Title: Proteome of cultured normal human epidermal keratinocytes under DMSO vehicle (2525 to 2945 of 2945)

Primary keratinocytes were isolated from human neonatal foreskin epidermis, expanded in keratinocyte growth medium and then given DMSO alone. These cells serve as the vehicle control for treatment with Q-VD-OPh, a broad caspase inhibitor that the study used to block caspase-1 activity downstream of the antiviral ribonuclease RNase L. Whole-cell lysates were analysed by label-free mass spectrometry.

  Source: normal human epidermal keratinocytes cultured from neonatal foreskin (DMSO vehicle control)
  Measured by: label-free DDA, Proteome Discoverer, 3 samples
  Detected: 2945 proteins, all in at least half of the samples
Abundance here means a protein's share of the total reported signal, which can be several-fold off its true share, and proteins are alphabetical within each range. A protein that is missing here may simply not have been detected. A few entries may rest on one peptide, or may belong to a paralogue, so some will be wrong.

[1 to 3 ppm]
  A0A0J9YVX5 – Golgi-associated PDZ and coiled-coil motif-containing protein
  ABCB7
  ABCE1
  ABCF1
  ACSF3
  ADAM12
  ADAM15
  ADAMTS1
  ADK
  AK1
  AK9
  AKAP8L
  ANKFY1
  ANO5
  ARAF
  ARFRP1
  ARL6IP4
  ATP6AP2
  AUP1
  AURKAIP1
  BCL9L
  BRD2
  BRI3BP
  BTF3
  CALCOCO1
  CCDC178
  CDC42SE1
  CDC42SE2
  CDK12
  CISD3
  CLINT1
  COG1
  COIL
  COL6A3
  COPS2
  CPSF7
  CPT1B
  CROT
  CSNK1G1
  CTBP2
  DDX24
  DHX29
  DPAGT1
  DYNC1LI2
  ECE1
  EIF1
  EIF4E
  EPN2
  ERH
  FADS1
  FAM120A
  FAM120B
  FARSA
  FPR2
  FRYL
  GAS6
  GBF1
  GCSH
  GJC1
  GNA14
  GNPAT
  GPAA1
  GSPT1
  H3BUA1 – Transmembrane protein 231
  HEXA
  HMGN4
  HPRT1
  HSPA13
  HSPE1-MOB4
  IGSF3
  INPP5J
  INPP5K
  KIAA2013
  KIF11
  KIF20B
  KPNA2
  LAS1L
  LMF2
  LPCAT3
  MAP10
  MFAP3
  MICALL1
  MMP9
  MPDU1
  MRPL10
  MRPL21
  MRPL30
  MRPL40
  MRPL57
  MRPS11
  MYL6
  MYT1L
  NBEA
  NCBP1
  NDUFA5
  NEFM
  NEU1
  NGDN
  NLRP5
  NOL11
  NOL9
  NOM1
  NSG1
  NUMB
  NUP62
  OSBPL3
  OSMR
  PALLD
  PBXIP1
  PDHX
  PHLDA2
  PIGK
  PIGU
  PIK3C2A
  POF1B
  POLR2H
  PRPF4
  PSMB8
  PSME3
  RBM12B
  RBMXL1
  RCC1L
  RCN2
  RDH13
  REEP4
  RGPD5
  RNMT
  RPL22L1
  RPS6KA1
  SBSN
  SDCBP2
  SEC11C
  SEPTIN6
  SGIP1
  SIGIRR
  SLC16A2
  SLC25A22
  SLC35F2
  SMARCD3
  SNX6
  SPRYD7
  SREK1
  SRP54
  SRSF5
  STAG2
  STEAP3
  STIM1
  STN1
  STX18
  SVIL
  TALDO1
  TBK1
  THOC6
  TMA16
  TMEM127
  TMEM132A
  TMEM258
  TMEM30A
  TMEM50A
  TMEM63B
  TMEM9
  TNPO3
  TOR1B
  TP53BP1
  TXNRD2
  UNC45A
  UPP1
  UQCC1
  VBP1
  VPS33A
  VPS53
  VSIG8
  VTA1
  WWP2
  ZC3H11A
  ZC3H13
  ZNF207
  ZNF513

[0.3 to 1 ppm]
  AARS2
  ABCB8
  ADPGK
  AGPAT5
  AHCYL2
  ANAPC7
  ANKLE2
  ANTXR1
  AP3B1
  APOOL
  ARAP3
  ASCC3
  ATP5F1D
  ATXN2L
  BAG3
  C7orf26
  C8orf82
  CAMLG
  CAPNS1
  CCDC27
  CDK2AP1
  CELF1
  CERS6
  CETN2
  CLSTN1
  COL1A2
  CYP20A1
  DCAKD
  DCXR
  DDX10
  DEK
  DHX30
  DIDO1
  DIP2B
  DNAJC16
  DOLPP1
  DPP3
  DRG1
  EHHADH
  EIF3F
  ELFN1
  ELOA
  EPN1
  ERBIN
  EXOSC3
  EXOSC7
  FADS3
  FAM83G
  G3BP2
  GCN1
  GDI1
  GGCX
  GMPPB
  GMPS
  GNPNAT1
  GOLPH3
  GPR89B
  GSK3B
  GTF3C4
  HEPHL1
  HGSNAT
  HPSE
  HRNR
  HS2ST1
  HSPG2
  IGF1R
  ISOC1
  IVD
  IWS1
  KIAA0040
  KRI1
  LDLRAP1
  LINC00479
  LMNTD2
  LONP2
  LRRC1
  LTBR
  LUC7L3
  LUZP1
  LY75
  MALT1
  MAN2B1
  MAP2K1
  MED1
  MED23
  MICU1
  MOSPD2
  MPRIP
  MRPS30
  MT-CO1
  MTAP
  MTX1
  MYO19
  NBAS
  NDC1
  NDUFV2
  NEDD4L
  NMT2
  NOL10
  NUCB2
  OGA
  OR10V1
  ORMDL1
  OSBP
  OXSM
  PARP12
  PARVA
  PBRM1
  PCBP4
  PCDH1
  PDAP1
  PDP2
  PDS5A
  PEX11B
  PFKFB2
  PHLDB1
  PI4KA
  PLCD3
  PLIN3
  PLXNA2
  PNO1
  POGLUT3
  POLR1A
  PPOX
  PPP1R10
  PPP2R5C
  PRPF38B
  PRRC1
  PRUNE2
  PSMF1
  PTGES2
  PTP4A1
  PTPMT1
  RAB5IF
  RABL3
  RAP2A
  RBM5
  REEP6
  RFPL2
  RPP40
  RPRD1B
  RRAGC
  RSU1
  SCCPDH
  SDR16C5
  SEC16A
  SEC23B
  SEC24B
  SENP3
  SEPTIN5
  SF3B4
  SLC1A3
  SLC30A5
  SLC49A4
  SNX12
  SNX9
  SPG7
  SRCAP
  SRP68
  ST14
  STK11IP
  SUGT1
  SULT2B1
  TARBP1
  TBC1D2
  TLR10
  TM4SF1
  TMEM147
  TMEM179B
  TMX4
  TOMM20
  TRMT1L
  TSN
  TSPYL1
  TUBG1
  UBA6
  UBE2J1
  USP5
  UTP20
  VAT1L
  WASF2
  WDR36
  WDR75
  WRN
  XPNPEP1
  YIPF2
  ZC3H4
  ZNF559-ZNF177
  ZYX

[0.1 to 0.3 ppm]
  ABHD3
  ABRACL
  ACADS
  AMFR
  ARX
  ATL1
  BCL2L1
  CES2
  COPG2
  CPNE1
  DAGLB
  DIABLO
  DYNC1LI1
  ECPAS
  EDC4
  ELMSAN1
  ELOB
  ESAM
  GATB
  INTS1
  IPO9
  IVL
  M0R1B8 – Uncharacterized protein
  NAF1
  OGG1
  PIGG
  PLCB3
  POGLUT2
  PPM1K
  PTGR1
  PTPN23
  RANBP6
  RPP14
  SMCO3
  SPATS2L
  STAB2
  STAT2
  STK10
  SYF2
  TFAP2D
  TMC5
  TMCC1
  TOM1L2
  TSNAX
  UBR4
  VPS11
  WDR11

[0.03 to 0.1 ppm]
  ARMC10
  MC2R
  PTCH2
  RTN4RL2
  TPM1
  TSTD2

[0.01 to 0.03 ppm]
  SHROOM3